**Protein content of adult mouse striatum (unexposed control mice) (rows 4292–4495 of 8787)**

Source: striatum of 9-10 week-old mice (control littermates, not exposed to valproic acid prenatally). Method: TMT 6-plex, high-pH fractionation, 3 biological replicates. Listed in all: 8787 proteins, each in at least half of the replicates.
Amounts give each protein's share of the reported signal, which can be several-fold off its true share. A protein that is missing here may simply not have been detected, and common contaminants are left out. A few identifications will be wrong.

Sorting nexin-14 (Snx14) [Q8BHY8]: 47 ppm; Zinc finger MYM-type protein 4 (Zmym4) [A2A791]: 47 ppm; Methylosome protein WDR77 (Wdr77) [Q99J09]: 47 ppm; Fructose-2,6-bisphosphatase TIGAR (Tigar) [Q8BZA9]: 47 ppm; Peripherin (Prph) [P15331]: 47 ppm; Voltage-dependent calcium channel gamma-2 subunit (Cacng2) [O88602]: 47 ppm; Sushi domain-containing protein 2 (Susd2) [Q9DBX3]: 46 ppm; Rho GTPase-activating protein 10 (Arhgap10) [Q6Y5D8]: 46 ppm; Ankyrin repeat- and BTB/POZ domain-containing protein 3 (Abtb3) [Q6GQW0]: 46 ppm; Uracil phosphoribosyltransferase homolog (Uprt) [B1AVZ0]: 46 ppm; SH2 domain-containing protein 3C (Sh2d3c) [Q9QZS8]: 46 ppm; Acetoacetyl-CoA synthetase (Aacs) [Q9D2R0]: 46 ppm; FHF complex subunit HOOK-interacting protein 1B (Fhip1b) [Q3U2I3]: 46 ppm; Putative E3 ubiquitin-protein ligase UNKL (Unkl) [Q5FWH2]: 46 ppm; Peroxisomal membrane protein 11B (Pex11b) [Q9Z210]: 46 ppm; Mitogen-activated protein kinase kinase kinase kinase 2 (Map4k2) [Q61161]: 46 ppm; Ras-related protein Rab-15 (Rab15) [Q8K386]: 46 ppm; E3 ubiquitin-protein ligase RNF25 (Rnf25) [Q9QZR0]: 46 ppm; Trophoblast glycoprotein (Tpbg) [Q9Z0L0]: 46 ppm; Aspartyl/asparaginyl beta-hydroxylase (Asph) [Q8BSY0]: 46 ppm; Regulation of nuclear pre-mRNA domain-containing protein 2 (Rprd2) [Q6NXI6]: 46 ppm; Mitochondrial protein C2orf69 homolog (Q9D9H8): 46 ppm; BRISC and BRCA1-A complex member 2 (Babam2) [Q8K3W0]: 46 ppm; Uridine-cytidine kinase 1 (Uck1) [P52623]: 46 ppm; Protein ZNF365 (Znf365) [Q8BG89]: 46 ppm; Ras-related protein Ral-B (Ralb) [Q9JIW9]: 46 ppm; Casein kinase I isoform gamma-3 (Csnk1g3) [Q8C4X2]: 46 ppm; NF-kappa-B essential modulator (Ikbkg) [O88522]: 46 ppm; 3',5'-cyclic-AMP phosphodiesterase 7B (Pde7b) [Q9QXQ1]: 46 ppm; Ras-related protein Rab-31 (Rab31) [Q921E2]: 46 ppm.
Nuclear protein MDM1 (Mdm1) [Q9D067]: 46 ppm; Spermatogenesis-associated protein 2 (Spata2) [Q8K004]: 46 ppm; Inactive ubiquitin thioesterase OTULINL (Otulinl) [Q3TVP5]: 46 ppm; ATP-dependent RNA helicase DHX8 (Dhx8) [A2A4P0]: 46 ppm; Putative pre-mRNA-splicing factor ATP-dependent RNA helicase DHX32 (Dhx32) [Q8BZS9]: 46 ppm; Cytochrome c oxidase assembly factor 3 homolog, mitochondrial (Coa3) [Q9D2R6]: 46 ppm; Transmembrane 9 superfamily member 4 (Tm9sf4) [Q8BH24]: 46 ppm; Actin-related protein 2/3 complex subunit 1B (Arpc1b) [Q9WV32]: 46 ppm; Ubiquitin-conjugating enzyme E2 variant 3 (Uevld) [Q3U1V6]: 46 ppm; Synaptogyrin-1 (Syngr1) [O55100]: 46 ppm; Selenocysteine lyase (Scly) [Q9JLI6]: 46 ppm; Metal transporter CNNM3 (Cnnm3) [Q32NY4]: 46 ppm; Forkhead box protein O1 (Foxo1) [Q9R1E0]: 46 ppm; Small ribosomal subunit protein mS34 (Mrps34) [Q9JIK9]: 46 ppm; C-type lectin domain family 2 member L (Clec2l) [P0C7M9]: 46 ppm; Syntaxin-8 (Stx8) [O88983]: 46 ppm; Leucine-rich repeat-containing protein 4C (Lrrc4c) [Q8C031]: 46 ppm; Proline-, glutamic acid- and leucine-rich protein 1 (Pelp1) [Q9DBD5]: 46 ppm; Serine/threonine-protein phosphatase 2A catalytic subunit alpha isoform (Ppp2ca) [P63330]: 46 ppm; Protein FAM234B (Fam234b) [Q8BYI8]: 46 ppm; mRNA-capping enzyme (Rngtt) [O55236]: 46 ppm; MOB kinase activator 2 (Mob2) [Q8VI63]: 46 ppm; RNA-binding protein 27 (Rbm27) [Q5SFM8]: 46 ppm; Steroid receptor RNA activator 1 (Sra1) [Q80VJ2]: 46 ppm; Polypeptide N-acetylgalactosaminyltransferase 17 (Galnt17) [Q7TT15]: 46 ppm; Complement factor H (Cfh) [P06909]: 46 ppm; Probable rRNA-processing protein EBP2 (Ebna1bp2) [Q9D903]: 46 ppm; Nocturnin (Noct) [O35710]: 46 ppm; PRKR-interacting protein 1 (Prkrip1) [Q9CWV6]: 46 ppm; Frataxin, mitochondrial (Fxn) [O35943]: 45 ppm.
Dystrobrevin beta (Dtnb) [O70585]: 45 ppm; BCL2/adenovirus E1B 19 kDa protein-interacting protein 3 (Bnip3) [O55003]: 45 ppm; Protein IWS1 homolog (Iws1) [Q8C1D8]: 45 ppm; Cathepsin Z (Ctsz) [Q9WUU7]: 45 ppm; Claudin domain-containing protein 1 (Cldnd1) [Q9CQX5]: 45 ppm; Glutamate receptor ionotropic, delta-2 (Grid2) [Q61625]: 45 ppm; Flap endonuclease 1 (Fen1) [P39749]: 45 ppm; VWFA and cache domain-containing protein 1 (Cachd1) [Q6PDJ1]: 45 ppm; Dehydrogenase/reductase SDR family member 13 (Dhrs13) [Q5SS80]: 45 ppm; ADP-ribose glycohydrolase MACROD1 (Macrod1) [Q922B1]: 45 ppm; COP9 signalosome complex subunit 7b (Cops7b) [Q8BV13]: 45 ppm; Megakaryocyte-associated tyrosine-protein kinase (Matk) [P41242]: 45 ppm; Fatty acyl-CoA reductase 1 (Far1) [Q922J9]: 45 ppm; Testis development-related protein (Tdrp) [Q8C5P7]: 45 ppm; Signal transducer and activator of transcription 1 (Stat1) [P42225]: 45 ppm; CTP synthase 2 (Ctps2) [P70303]: 45 ppm; F-box/WD repeat-containing protein 11 (Fbxw11) [Q5SRY7]: 45 ppm; SLAIN motif-containing protein 2 (Slain2) [Q8CI08]: 45 ppm; Receptor tyrosine-protein kinase erbB-4 (Erbb4) [Q61527]: 45 ppm; Ceruloplasmin (Cp) [Q61147]: 45 ppm; Dystrophin-related protein 2 (Drp2) [Q05AA6]: 45 ppm; Formin-like protein 3 (Fmnl3) [Q6ZPF4]: 45 ppm; Serine/threonine-protein kinase 32A (Stk32a) [Q8BGW6]: 45 ppm; Caskin-2 (Caskin2) [Q8VHK1]: 45 ppm; Protein transport protein Sec61 subunit alpha isoform 2 (Sec61a2) [Q9JLR1]: 45 ppm; Uridine 5'-monophosphate synthase (Umps) [P13439]: 45 ppm; Lanosterol 14-alpha demethylase (Cyp51a1) [Q8K0C4]: 45 ppm; Conserved oligomeric Golgi complex subunit 8 (Cog8) [Q9JJA2]: 45 ppm; RNA-binding protein 28 (Rbm28) [Q8CGC6]: 45 ppm; Ubiquitin carboxyl-terminal hydrolase MINDY-2 (Mindy2) [Q6PDI6]: 45 ppm.
Protein C3orf33 homolog (Q8BN57): 45 ppm; 28S rRNA (cytosine-C(5))-methyltransferase (Nop2) [Q922K7]: 45 ppm; Ribosomal biogenesis protein LAS1L (Las1l) [A2BE28]: 45 ppm; Syndecan-4 (Sdc4) [O35988]: 45 ppm; Ankyrin repeat domain-containing protein 27 (Ankrd27) [Q3UMR0]: 45 ppm; Large ribosomal subunit protein bL19m (Mrpl19) [Q9D338]: 45 ppm; Tetraspanin-7 (Tspan7) [Q62283]: 45 ppm; Cleavage and polyadenylation specificity factor subunit 2 (Cpsf2) [O35218]: 45 ppm; Ubiquitin carboxyl-terminal hydrolase 33 (Usp33) [Q8R5K2]: 45 ppm; Nuclear cap-binding protein subunit 2 (Ncbp2) [Q9CQ49]: 45 ppm; Ubiquilin-1 (Ubqln1) [Q8R317]: 45 ppm; 5'-deoxynucleotidase HDDC2 (Hddc2) [Q3SXD3]: 45 ppm; Leucine-rich repeat transmembrane neuronal protein 2 (Lrrtm2) [Q8BGA3]: 45 ppm; Ubiquitin-like protein 5 (Ubl5) [Q9EPV8]: 45 ppm; Cytochrome b5 reductase 4 (Cyb5r4) [Q3TDX8]: 45 ppm; Rho-related GTP-binding protein RhoF (Rhof) [Q8BYP3]: 45 ppm; Coatomer subunit zeta-1 (Copz1) [P61924]: 45 ppm; BRCA1-associated protein (Brap) [Q99MP8]: 45 ppm; Lys-63-specific deubiquitinase BRCC36 (Brcc3) [P46737]: 45 ppm; Histone-binding protein RBBP4 (Rbbp4) [Q60972]: 45 ppm; Pituitary adenylate cyclase-activating polypeptide type I receptor (Adcyap1r1) [P70205]: 45 ppm; AP-1 complex subunit sigma-1A (Ap1s1) [P61967]: 45 ppm; Neuronal vesicle trafficking-associated protein 1 (Nsg1) [Q62092]: 45 ppm; Proliferating cell nuclear antigen (Pcna) [P17918]: 44 ppm; Phosphoglycerate mutase 2 (Pgam2) [O70250]: 44 ppm; V-type proton ATPase 116 kDa subunit a 2 (Atp6v0a2) [P15920]: 44 ppm; Transportin-1 (Tnpo1) [Q8BFY9]: 44 ppm; CBY1-interacting BAR domain-containing protein 1 (Cibar1) [Q8BP22]: 44 ppm; Fasciculation and elongation protein zeta-1 (Fez1) [Q8K0X8]: 44 ppm; Proline-rich transmembrane protein 1 (Prrt1) [O35449]: 44 ppm.
Ribosomal protein S6 kinase alpha-1 (Rps6ka1) [P18653]: 44 ppm; Galactokinase (Galk1) [Q9R0N0]: 44 ppm; Prostaglandin G/H synthase 1 (Ptgs1) [P22437]: 44 ppm; CD99 antigen-like protein 2 (Cd99l2) [Q8BIF0]: 44 ppm; DNA mismatch repair protein Msh6 (Msh6) [P54276]: 44 ppm; GDP-L-fucose synthase (Gfus) [P23591]: 44 ppm; PAX3- and PAX7-binding protein 1 (Paxbp1) [P58501]: 44 ppm; Gamma-aminobutyric acid receptor-associated protein-like 1 (Gabarapl1) [Q8R3R8]: 44 ppm; Potassium voltage-gated channel subfamily A member 2 (Kcna2) [P63141]: 44 ppm; Spermatogenesis-associated serine-rich protein 2 (Spats2) [Q8K1N4]: 44 ppm; Intraflagellar transport protein 22 homolog (Ift22) [Q9DAI2]: 44 ppm; Charged multivesicular body protein 5 (Chmp5) [Q9D7S9]: 44 ppm; LIM domain kinase 1 (Limk1) [P53668]: 44 ppm; Short-chain specific acyl-CoA dehydrogenase, mitochondrial (Acads) [Q07417]: 44 ppm; Kelch repeat and BTB domain-containing protein 2 (Kbtbd2) [G3X9X1]: 44 ppm; Protein arginine N-methyltransferase 7 (Prmt7) [Q922X9]: 44 ppm; MAM domain-containing glycosylphosphatidylinositol anchor protein 1 (Mdga1) [Q0PMG2]: 44 ppm; PDZ and LIM domain protein 1 (Pdlim1) [O70400]: 44 ppm; SH3 domain-binding protein 5-like (Sh3bp5l) [Q99LH9]: 44 ppm; YTH domain-containing family protein 1 (Ythdf1) [P59326]: 44 ppm; Zinc finger protein 706 (Znf706) [Q9D115]: 44 ppm; DDRGK domain-containing protein 1 (Ddrgk1) [Q80WW9]: 44 ppm; Chromodomain-helicase-DNA-binding protein 5 (Chd5) [A2A8L1]: 44 ppm; AT-rich interactive domain-containing protein 4B (Arid4b) [A2CG63]: 44 ppm; BBSome complex member BBS4 (Bbs4) [Q8C1Z7]: 44 ppm; Large ribosomal subunit protein uL29 (Rpl35) [Q6ZWV7]: 44 ppm; Inositol hexakisphosphate and diphosphoinositol-pentakisphosphate kinase 2 (Ppip5k2) [Q6ZQB6]: 44 ppm; Ubiquitin carboxyl-terminal hydrolase 20 (Usp20) [Q8C6M1]: 44 ppm; Rho guanine nucleotide exchange factor 40 (Arhgef40) [Q3UPH7]: 44 ppm; Glypican-4 (Gpc4) [P51655]: 44 ppm.
Large ribosomal subunit protein uL3m (Mrpl3) [Q99N95]: 44 ppm; LysM and putative peptidoglycan-binding domain-containing protein 1 (Lysmd1) [Q9D0E3]: 44 ppm; Large ribosomal subunit protein uL15m (Mrpl15) [Q9CPR5]: 44 ppm; Endoribonuclease LACTB2 (Lactb2) [Q99KR3]: 43 ppm; Thioredoxin domain-containing protein 12 (Txndc12) [Q9CQU0]: 43 ppm; RAF proto-oncogene serine/threonine-protein kinase (Raf1) [Q99N57]: 43 ppm; Cell surface hyaluronidase (Cemip2) [Q5FWI3]: 43 ppm; Transmembrane 9 superfamily member 3 (Tm9sf3) [Q9ET30]: 43 ppm; Cytoplasmic protein NCK2 (Nck2) [O55033]: 43 ppm; POU domain, class 3, transcription factor 1 (Pou3f1) [P21952]: 43 ppm; Seizure 6-like protein 2 (Sez6l2) [Q4V9Z5]: 43 ppm; Rab-3A-interacting protein (Rab3ip) [Q68EF0]: 43 ppm; Ras GTPase-activating protein-binding protein 1 (G3bp1) [P97855]: 43 ppm; Mitogen-activated protein kinase kinase kinase 7 (Map3k7) [Q62073]: 43 ppm; Ankyrin repeat domain-containing protein 13A (Ankrd13a) [Q80UP5]: 43 ppm; Geranylgeranyl transferase type-2 subunit beta (Rabggtb) [P53612]: 43 ppm; RING-type E3 ubiquitin-protein ligase PPIL2 (Ppil2) [Q9D787]: 43 ppm; Nuclear receptor coactivator 1 (Ncoa1) [P70365]: 43 ppm; Pre-mRNA-splicing factor SPF27 (Bcas2) [Q9D287]: 43 ppm; Cell growth-regulating nucleolar protein (Lyar) [Q08288]: 43 ppm; Immunoglobulin superfamily member 3 (Igsf3) [Q6ZQA6]: 43 ppm; ATP synthase F(0) complex subunit 8 (Mtatp8) [P03930]: 43 ppm; Disks large homolog 5 (Dlg5) [E9Q9R9]: 43 ppm; Thioredoxin-related transmembrane protein 4 (Tmx4) [Q8C0L0]: 43 ppm; Shiftless antiviral inhibitor of ribosomal frameshifting protein homolog (Shfl) [Q8CAK3]: 43 ppm; Protoporphyrinogen oxidase (Ppox) [P51175]: 43 ppm; Protein disulfide isomerase Creld2 (Creld2) [Q9CYA0]: 43 ppm; Cleavage and polyadenylation specificity factor subunit 3 (Cpsf3) [Q9QXK7]: 43 ppm; Acid sphingomyelinase-like phosphodiesterase 3b (Smpdl3b) [P58242]: 43 ppm; Myotubularin (Mtm1) [Q9Z2C5]: 43 ppm.
Transmembrane protein 87A (Tmem87a) [Q8BXN9]: 43 ppm; Nestin (Nes) [Q6P5H2]: 43 ppm; Aldo-keto reductase family 1 member B7 (Akr1b7) [P21300]: 43 ppm; Ubiquinol-cytochrome c reductase complex assembly factor 1 (Uqcc1) [Q9CWU6]: 43 ppm; DNA helicase B (Helb) [Q6NVF4]: 43 ppm; Intraflagellar transport protein 80 homolog (Ift80) [Q8K057]: 43 ppm; ADP-ribosylation factor-like protein 6 (Arl6) [O88848]: 43 ppm; Nuclear autoantigenic sperm protein (Nasp) [Q99MD9]: 43 ppm; Segment polarity protein dishevelled homolog DVL-3 (Dvl3) [Q61062]: 43 ppm; Centrosomal protein of 131 kDa (Cep131) [Q62036]: 43 ppm; Angiotensin-converting enzyme 2 (Ace2) [Q8R0I0]: 43 ppm; Bis(5'-adenosyl)-triphosphatase (Fhit) [O89106]: 43 ppm; 2-(3-amino-3-carboxypropyl)histidine synthase subunit 2 (Dph2) [Q9CR25]: 43 ppm; Phosphorylase b kinase regulatory subunit alpha, liver isoform (Phka2) [Q8BWJ3]: 43 ppm; Endoplasmic reticulum membrane protein complex subunit 7 (Emc7) [Q9EP72]: 43 ppm; BUB3-interacting and GLEBS motif-containing protein ZNF207 (Znf207) [Q9JMD0]: 43 ppm; SWI/SNF-related matrix-associated actin-dependent regulator of chromatin subfamily A-like protein 1 (Smarcal1) [Q8BJL0]: 43 ppm; Trafficking protein particle complex subunit 5 (Trappc5) [Q9CQA1]: 43 ppm; ATP-dependent RNA helicase DDX24 (Ddx24) [Q9ESV0]: 43 ppm; Protein phosphatase 1 regulatory subunit 14A (Ppp1r14a) [Q91VC7]: 43 ppm; Pre-mRNA-splicing factor SYF1 (Xab2) [Q9DCD2]: 43 ppm; Oxygen-dependent coproporphyrinogen-III oxidase, mitochondrial (Cpox) [P36552]: 43 ppm; Phosphatidylinositol 3-kinase regulatory subunit beta (Pik3r2) [O08908]: 43 ppm; Potassium voltage-gated channel subfamily A member 6 (Kcna6) [Q61923]: 43 ppm.